Rattus norvegicus LOC100912481 RNA-binding protein EWS-like

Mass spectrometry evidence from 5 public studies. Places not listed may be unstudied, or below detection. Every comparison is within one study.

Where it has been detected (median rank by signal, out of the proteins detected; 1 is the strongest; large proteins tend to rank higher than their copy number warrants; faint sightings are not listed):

  thymus	no. 410 of 3800 (1 study)
  spermatids	no. 1100 of 4200 (1 study)
  spermatocytes	no. 1200 of 4300 (1 study)
  colon	no. 820 of 1800 (1 study)
  Sertoli cells	no. 1600 of 4400 (1 study)
  neurointermediate lobe of pituitary	no. 2800 of 7800 (1 study)
  brain	no. 2200 of 3300 (1 study)